PHKG1 – Uncharacterized protein in Sus scrofa

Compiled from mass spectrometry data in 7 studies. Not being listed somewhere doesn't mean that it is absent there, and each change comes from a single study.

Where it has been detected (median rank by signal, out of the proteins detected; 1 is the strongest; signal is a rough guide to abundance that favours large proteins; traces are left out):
- skeletal muscle  no. 320 of 1900 (2 studies, 290 to 360)
- fermented sausage (Sus scrofa with Lactococcus lactis)  no. 530 of 1900 (1 study)
- skeletal muscle  no. 450 of 780 (1 study)
- longissimus dorsi muscle  no. 1800 of 5100 (1 study)
- left ventricle  no. 2600 of 5000 (1 study)
- right atrium  no. 3000 of 5200 (1 study)
- left atrium  no. 3100 of 5200 (1 study)
- right ventricle  no. 3200 of 5000 (1 study)

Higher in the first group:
- longissimus dorsi muscle of large-body Lijiang pigs | 6 months vs 0 months old, large-body Lijiang pigs | 12× (n=3)
- longissimus dorsi muscle of small-body Lijiang pigs | 6 months vs 0 months old, small-body Lijiang pigs | 13× (n=3)
- exudate from pork longissimus lumborum muscle, peptides below 10 kDa | storage at 10 C for 72 hours vs fresh | 6.6× (n=3)

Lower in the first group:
- exudate from pork longissimus lumborum muscle, peptides below 10 kDa | storage at -2 C for 25 days vs fresh | quantified only in fresh (n=3)
- exudate from pork longissimus lumborum muscle, peptides below 10 kDa | storage at 4 C for 15 days vs fresh | quantified only in fresh (n=3)
- skeletal muscle (tibialis cranialis) of 3.5-month-old pigs | Duchenne muscular dystrophy model (DMD exon 52 deletion) vs wild type | 3× (n=3)